Trinucleotide repeat containing adaptor 6B (TNRC6B) in Canis lupus

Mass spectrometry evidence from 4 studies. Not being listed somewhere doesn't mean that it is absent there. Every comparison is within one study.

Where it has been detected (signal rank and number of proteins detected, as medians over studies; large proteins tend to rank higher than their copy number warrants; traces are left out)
• endothelial colony-forming cells — no. 1000 of 7200 (1 study)
• mammary tumor — no. 920 of 2000 (1 study)
• SI-6 cells (Canis lupus familiaris with Influenza A virus) — no. 880 of 1300 (1 study)

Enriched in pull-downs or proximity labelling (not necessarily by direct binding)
• Pals1-APEX2-EGFP with H2O2 (0 min) vs no-peroxide control, in streptavidin pull-downs of APEX2 proximity-labelled proteins from MDCK-II cells: quantified only in Pals1 0 min (n=3)